CHLRE_06g257950v5, Aspartate aminotransferase, Chlamydomonas reinhardtii

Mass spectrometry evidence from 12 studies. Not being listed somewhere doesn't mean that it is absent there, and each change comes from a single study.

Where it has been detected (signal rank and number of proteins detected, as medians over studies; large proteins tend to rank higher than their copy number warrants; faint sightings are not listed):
• cultured cells — rank 840 of 2600 (11 studies, middle half 600 to 980)

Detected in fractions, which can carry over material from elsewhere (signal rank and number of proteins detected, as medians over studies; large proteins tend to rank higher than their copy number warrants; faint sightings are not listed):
• cultured cells, mitochondria — rank 86 of 600 (1 study)
• cultured cells, thylakoid membranes — rank 180 of 1300 (1 study)

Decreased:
• very low CO2 (24 h) vs high CO2, in wild type — Chlamydomonas reinhardtii CC-4349 cells grown photoautotrophically — 2.4× (n=6)
• very low CO2 (24 h) vs high CO2, in CP12 deletion mutant — Chlamydomonas reinhardtii CC-4349 cells grown photoautotrophically — 2.4× (n=6)